# ISPH, 4-hydroxy-3-methylbut-2-enyl diphosphate reductase, chloroplastic in Oryza sativa

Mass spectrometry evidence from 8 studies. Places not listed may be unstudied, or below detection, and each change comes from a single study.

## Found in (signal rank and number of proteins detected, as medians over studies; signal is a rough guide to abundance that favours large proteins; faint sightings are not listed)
  seedling — #570 of 4200 (1 study)
  leaf — #690 of 4500 (6 studies, 230 to 1900)
  leaf (Oryza sativa with Magnaporthe oryzae) — #520 of 2300 (1 study)
  shoot (Oryza sativa with Rhizoctonia solani) — #1700 of 4300 (1 study)
  shoot — #1700 of 4300 (1 study)

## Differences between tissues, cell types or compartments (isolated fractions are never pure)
  Oryza sativa; seed vs leaf: 4.2× lower (n=3)